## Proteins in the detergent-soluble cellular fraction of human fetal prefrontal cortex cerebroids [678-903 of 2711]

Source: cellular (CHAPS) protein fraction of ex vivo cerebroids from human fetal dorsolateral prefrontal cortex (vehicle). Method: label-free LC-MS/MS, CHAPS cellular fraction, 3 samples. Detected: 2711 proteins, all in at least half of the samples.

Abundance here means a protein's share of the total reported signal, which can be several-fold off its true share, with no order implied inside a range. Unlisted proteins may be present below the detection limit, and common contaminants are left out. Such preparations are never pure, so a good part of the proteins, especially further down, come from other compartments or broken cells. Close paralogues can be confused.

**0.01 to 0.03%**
gene,protein_id,name
A0A096LPI6,A0A096LPI6,Uncharacterized protein
AASDHPPT,Q9NRN7,L-aminoadipate-semialdehyde dehydrogenase-phosphopantetheinyl transferase
ABI2,F8WAL6,Abl interactor 2
ACAA2,P42765,"3-ketoacyl-CoA thiolase, mitochondrial"
ACIN1,Q9UKV3,Apoptotic chromatin condensation inducer in the nucleus
ACP1,P24666,Low molecular weight phosphotyrosine protein phosphatase
ANP32B,Q92688,Acidic leucine-rich nuclear phosphoprotein 32 family member B
AP2A1,O95782,AP-2 complex subunit alpha-1
APMAP,Q9HDC9,Adipocyte plasma membrane-associated protein
ATP5F1C,P36542,"ATP synthase F(1) complex subunit gamma, mitochondrial"
ATP5PO,P48047,"ATP synthase peripheral stalk subunit OSCP, mitochondrial"
ATXN10,Q9UBB4,Ataxin-10
BLVRA,P53004,Biliverdin reductase A
CAMK2D,E9PBG7,Calcium/calmodulin-dependent protein kinase type II subunit delta
CAP2,P40123,Adenylyl cyclase-associated protein 2
CAPG,P40121,Macrophage-capping protein
CARS1,P49589,"Cysteine--tRNA ligase, cytoplasmic"
CCAR2,Q8N163,Cell cycle and apoptosis regulator protein 2
CLIC1,O00299,Chloride intracellular channel protein 1
CNN3,Q15417,Calponin-3
COPB1,P53618,Coatomer subunit beta
COPB2,P35606,Coatomer subunit beta'
CORO1A,P31146,Coronin-1A
COTL1,Q14019,Coactosin-like protein
CRKL,P46109,Crk-like protein
CYRIA,Q9H0Q0,CYFIP-related Rac1 interactor A
DBNL,Q9UJU6,Drebrin-like protein
DDOST,P39656,Dolichyl-diphosphooligosaccharide--protein glycosyltransferase 48 kDa subunit
DNM3,Q9UQ16,Dynamin-3
DSTN,P60981,Destrin
ECHS1,P30084,"Enoyl-CoA hydratase, mitochondrial"
EIF2S1,P05198,Eukaryotic translation initiation factor 2 subunit 1
EIF2S3,P41091,Eukaryotic translation initiation factor 2 subunit 3
EIF3C,Q99613,Eukaryotic translation initiation factor 3 subunit C
EIF4E,D6RBW1,Eukaryotic translation initiation factor 4E
EIF4H,Q15056,Eukaryotic translation initiation factor 4H
EIF6,P56537,Eukaryotic translation initiation factor 6
ELOB,Q15370,Elongin-B
ENOPH1,Q9UHY7,Enolase-phosphatase E1
FLOT1,O75955,Flotillin-1
G3BP2,Q9UN86,Ras GTPase-activating protein-binding protein 2
G6PD,P11413,Glucose-6-phosphate 1-dehydrogenase
GFAP,A0A1W2PR46,Glial fibrillary acidic protein
GMFB,G3V4P8,Glia maturation factor beta
GNG2,G3V2N0,Guanine nucleotide-binding protein subunit gamma
GRHPR,Q9UBQ7,Glyoxylate reductase/hydroxypyruvate reductase
GSN,P06396,Gelsolin
GSPT1,P15170,Eukaryotic peptide chain release factor GTP-binding subunit ERF3A
HADH,E9PF18,"Hydroxyacyl-coenzyme A dehydrogenase, mitochondrial"
HBG2,P69892,Hemoglobin subunit gamma-2
HMGA1,P17096,High mobility group protein HMG-I/HMG-Y
HRAS,P01112,GTPase HRas
HSD17B12,Q53GQ0,Very-long-chain 3-oxoacyl-CoA reductase
ISYNA1,Q9NPH2,Inositol-3-phosphate synthase 1
JPT1,Q9UK76,Jupiter microtubule associated homolog 1
LARS1,Q9P2J5,"Leucine--tRNA ligase, cytoplasmic"
LLGL1,Q15334,Lethal(2) giant larvae protein homolog 1
LRRC40,Q9H9A6,Leucine-rich repeat-containing protein 40
LSM8,O95777,U6 snRNA-associated Sm-like protein LSm8
LSS,P48449,Lanosterol synthase
MAGED2,Q9UNF1,Melanoma-associated antigen D2
MAP1LC3A,Q9H492,Microtubule-associated protein 1 light chain 3 alpha
MAP4K4,E7EN19,Mitogen-activated protein kinase kinase kinase kinase 4
MCM3,P25205,DNA replication licensing factor MCM3
MTPN,P58546,Myotrophin
MYG1,Q9HB07,MYG1 exonuclease
NAGK,Q9UJ70,N-acetyl-D-glucosamine kinase
NCAN,O14594,Neurocan core protein
NCKAP1,Q9Y2A7,Nck-associated protein 1
NDUFS1,P28331,"NADH-ubiquinone oxidoreductase 75 kDa subunit, mitochondrial"
NUDT5,A6NFX8,ADP-sugar pyrophosphatase
OGA,O60502,Protein O-GlcNAcase
PDCD5,O14737,Programmed cell death protein 5
PDXP,Q96GD0,Chronophin
PFAS,O15067,Phosphoribosylformylglycinamidine synthase
PFDN4,E9PQY2,Prefoldin subunit 4
PFDN5,Q99471,Prefoldin subunit 5
PHPT1,Q9NRX4,14 kDa phosphohistidine phosphatase
PLPPR3,Q6T4P5,Phospholipid phosphatase-related protein type 3
PPP1R7,Q15435,Protein phosphatase 1 regulatory subunit 7
PRPSAP2,O60256,Phosphoribosyl pyrophosphate synthase-associated protein 2
PRXL2A,Q9BRX8,Peroxiredoxin-like 2A
PSMC1,P62191,26S proteasome regulatory subunit 4
PSMD4,P55036,26S proteasome non-ATPase regulatory subunit 4
RAB18,Q9NP72,Ras-related protein Rab-18
RAB21,Q9UL25,Ras-related protein Rab-21
RAP1B,P61224,Ras-related protein Rap-1b
RAP1GDS1,P52306,Rap1 GTPase-GDP dissociation stimulator 1
RCC2,Q9P258,Protein RCC2
RHOT1,Q8IXI2,Mitochondrial Rho GTPase 1
ROBO2,R4GMM8,Roundabout homolog 2
RPL10,P27635,Large ribosomal subunit protein uL16
RPL31,B7Z4C8,60S ribosomal protein L31
RPLP1,P05386,Large ribosomal subunit protein P1
RPS12,P25398,Small ribosomal subunit protein eS12
RPS13,P62277,Small ribosomal subunit protein uS15
RPS24,P62847,Small ribosomal subunit protein eS24
RPS5,P46782,Small ribosomal subunit protein uS7
RRM1,P23921,Ribonucleoside-diphosphate reductase large subunit
SAE1,Q9UBE0,SUMO-activating enzyme subunit 1
SAFB,Q15424,Scaffold attachment factor B1
SCARB2,Q14108,Lysosome membrane protein 2
SF3A3,Q12874,Splicing factor 3A subunit 3
SFXN1,Q9H9B4,Sideroflexin-1
SH3GL1,Q99961,Endophilin-A2
SKP1,P63208,S-phase kinase-associated protein 1
SND1,Q7KZF4,Staphylococcal nuclease domain-containing protein 1
SPTBN2,O15020,"Spectrin beta chain, non-erythrocytic 2"
SRM,P19623,Spermidine synthase
SRSF6,Q13247,Serine/arginine-rich splicing factor 6
STX7,O15400,Syntaxin-7
SUB1,P53999,Activated RNA polymerase II transcriptional coactivator p15
TARDBP,Q13148,TAR DNA-binding protein 43
TARS1,P26639,"Threonine--tRNA ligase 1, cytoplasmic"
TMOD2,Q9NZR1,Tropomodulin-2
TPR,P12270,Nucleoprotein TPR
USP7,Q93009,Ubiquitin carboxyl-terminal hydrolase 7
VBP1,P61758,Prefoldin subunit 3

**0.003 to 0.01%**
symbol,accession,protein_name
ALDH6A1,Q02252,"Methylmalonate-semialdehyde/malonate-semialdehyde dehydrogenase [acylating], mitochondrial"
ANP32E,Q9BTT0,Acidic leucine-rich nuclear phosphoprotein 32 family member E
AP2M1,E9PFW3,AP-2 complex subunit mu
ARCN1,B0YIW6,"Archain 1, isoform CRA_a"
ARL8A,Q96BM9,ADP-ribosylation factor-like protein 8A
ATP1A1,P05023,Sodium/potassium-transporting ATPase subunit alpha-1
ATP2B4,P23634,Plasma membrane calcium-transporting ATPase 4
ATP5PB,P24539,"ATP synthase peripheral stalk subunit b, mitochondrial"
BTF3L4,Q96K17,Transcription factor BTF3 homolog 4
BUB3,O43684,Mitotic checkpoint protein BUB3
CAMKV,Q8NCB2,CaM kinase-like vesicle-associated protein
CHD4,A0A0C4DGG9,Chromodomain-helicase-DNA-binding protein 4
CLASP2,E7EW49,CLIP-associating protein 2
CORO1B,Q9BR76,Coronin-1B
CORO2B,Q9UQ03,Coronin-2B
CPNE1,B0QZ18,Copine-1
CPSF6,Q16630,Cleavage and polyadenylation specificity factor subunit 6
CYRIB,Q9NUQ9,CYFIP-related Rac1 interactor B
DOCK7,Q96N67,Dedicator of cytokinesis protein 7
DTD1,Q8TEA8,D-aminoacyl-tRNA deacylase 1
DYNC1LI2,O43237,Cytoplasmic dynein 1 light intermediate chain 2
DYNLL2,Q96FJ2,"Dynein light chain 2, cytoplasmic"
DYNLRB1,B1AKR6,Dynein light chain roadblock-type 1
ECH1,Q13011,"Delta(3,5)-Delta(2,4)-dienoyl-CoA isomerase, mitochondrial"
ECI1,P42126,"Enoyl-CoA delta isomerase 1, mitochondrial"
EHD1,A0A024R571,EH domain-containing protein 1
EIF3F,O00303,Eukaryotic translation initiation factor 3 subunit F
EIF3H,B3KS98,Eukaryotic translation initiation factor 3 subunit H
ELAVL4,A0A0R4J2E6,ELAV-like protein
ENAH,A0A0U1RRM6,Protein enabled homolog
ERC1,X6RLX0,ELKS/Rab6-interacting/CAST family member 1
ETFB,P38117,Electron transfer flavoprotein subunit beta
FBL,P22087,rRNA 2'-O-methyltransferase fibrillarin
FHL1,Q5JXI8,Four and a half LIM domains protein 1
FXR1,P51114,RNA-binding protein FXR1
HARS1,P12081,"Histidine--tRNA ligase, cytoplasmic"
hCG_2043426,F6QDS0,"HCG2043426, isoform CRA_b"
HDHD2,Q9H0R4,Haloacid dehalogenase-like hydrolase domain-containing protein 2
HNRNPF,P52597,Heterogeneous nuclear ribonucleoprotein F
HSPA4L,O95757,Heat shock 70 kDa protein 4L
IARS2,Q9NSE4,"Isoleucine--tRNA ligase, mitochondrial"
IMMT,Q16891,MICOS complex subunit MIC60
IQGAP1,P46940,Ras GTPase-activating-like protein IQGAP1
IQGAP2,Q13576,Ras GTPase-activating-like protein IQGAP2
ISLR2,Q6UXK2,Immunoglobulin superfamily containing leucine-rich repeat protein 2
KARS1,Q15046,Lysine--tRNA ligase
KBTBD11,O94819,Kelch repeat and BTB domain-containing protein 11
KIF21A,Q7Z4S6,Kinesin-like protein KIF21A
KIF21B,O75037,Kinesin-like protein KIF21B
KIF2A,O00139,Kinesin-like protein KIF2A
LRRC59,Q96AG4,Leucine-rich repeat-containing protein 59
LUC7L2,Q9Y383,Putative RNA-binding protein Luc7-like 2
MAPRE2,Q15555,Microtubule-associated protein RP/EB family member 2
MAT2B,Q9NZL9,Methionine adenosyltransferase 2 subunit beta
MCM7,P33993,DNA replication licensing factor MCM7
ME2,P23368,"NAD-dependent malic enzyme, mitochondrial"
MYO6,A0A0A0MRM8,Unconventional myosin-VI
NBEA,F5GXV7,Neurobeachin
NDUFS2,O75306,"NADH dehydrogenase [ubiquinone] iron-sulfur protein 2, mitochondrial"
NOP56,O00567,Nucleolar protein 56
PABPC4,Q13310,Polyadenylate-binding protein 4
PABPN1,Q86U42,Polyadenylate-binding protein 2
PAK1,Q13153,Serine/threonine-protein kinase PAK 1
PALM,O75781,Paralemmin-1
PDXK,O00764,Pyridoxal kinase
PGM1,P36871,Phosphoglucomutase-1
PGM2,Q96G03,Phosphopentomutase
PGM2L1,Q6PCE3,"Glucose 1,6-bisphosphate synthase"
PLD3,Q8IV08,5'-3' exonuclease PLD3
PLXNA2,O75051,Plexin-A2
PPP2R2A,P63151,Serine/threonine-protein phosphatase 2A 55 kDa regulatory subunit B alpha isoform
PREP,P48147,Prolyl endopeptidase
PRMT1,Q99873,Protein arginine N-methyltransferase 1
PSMB2,P49721,Proteasome subunit beta type-2
PSMD14,O00487,26S proteasome non-ATPase regulatory subunit 14
PTPA,Q15257,Serine/threonine-protein phosphatase 2A activator
RAB3A,P20336,Ras-related protein Rab-3A
RBM39,Q14498,RNA-binding protein 39
RCC1,P18754,Regulator of chromosome condensation
RHOT2,Q8IXI1,Mitochondrial Rho GTPase 2
RNH1,P13489,Ribonuclease inhibitor
RPA2,P15927,Replication protein A 32 kDa subunit
RPL13,P26373,Large ribosomal subunit protein eL13
RPL13A,M0QYS1,60S ribosomal protein L13a
RPL30,P62888,Large ribosomal subunit protein eL30
RPL38,P63173,Large ribosomal subunit protein eL38
RPS11,P62280,Small ribosomal subunit protein uS17
SEC22B,O75396,Vesicle-trafficking protein SEC22b
SEPHS1,P49903,"Selenide, water dikinase 1"
SF1,Q15637,Splicing factor 1
SH3GL2,Q99962,Endophilin-A1
SLC25A12,O75746,"Electrogenic aspartate/glutamate antiporter SLC25A12, mitochondrial"
SMARCA4,Q9HBD4,SMARCA4 isoform 2
SMARCE1,Q969G3,SWI/SNF-related matrix-associated actin-dependent regulator of chromatin subfamily E member 1
SORD,Q00796,Sorbitol dehydrogenase
TCEAL5,Q5H9L2,Transcription elongation factor A protein-like 5
THYN1,Q9P016,Thymocyte nuclear protein 1
TIPRL,O75663,TIP41-like protein
TMED10,P49755,Transmembrane emp24 domain-containing protein 10
TMSB4X,P62328,Thymosin beta-4
TNPO1,Q92973,Transportin-1
TRA2A,Q13595,Transformer-2 protein homolog alpha
TTLL12,Q14166,Tubulin--tyrosine ligase-like protein 12
TXNDC17,Q9BRA2,Thioredoxin domain-containing protein 17
UBXN1,Q04323,UBX domain-containing protein 1
UGDH,O60701,UDP-glucose 6-dehydrogenase
VDAC3,Q9Y277,Non-selective voltage-gated ion channel VDAC3
VSNL1,P62760,Visinin-like protein 1